## Citrobacter rodentium icd (Isocitrate dehydrogenase) [D2TUD6]

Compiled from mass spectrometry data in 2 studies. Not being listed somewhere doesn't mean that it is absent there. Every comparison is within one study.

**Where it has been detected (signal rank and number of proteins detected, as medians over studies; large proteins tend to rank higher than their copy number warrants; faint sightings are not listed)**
- colon epithelium (Mus musculus with Citrobacter rodentium) | rank 2800 of 6300 (1 study)

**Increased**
- wild-type C. rodentium-attached cells (6 dpi) vs uninfected — EpCAM+ colonic epithelial cells sorted from distal colon of C57BL/6 mice — 22× (n=3)
- CRM12 C. rodentium-attached cells (6 dpi) vs uninfected — EpCAM+ colonic epithelial cells sorted from distal colon of C57BL/6 mice — 7.1× (n=3)
- C. rodentium-attached vs non-attached cells, wild-type infection at 6 dpi — EpCAM+ colonic epithelial cells sorted from distal colon of C57BL/6 mice — 14× (n=3)
- C. rodentium-attached vs non-attached cells, CRM12 infection at 6 dpi — EpCAM+ colonic epithelial cells sorted from distal colon of C57BL/6 mice — 4× (n=3)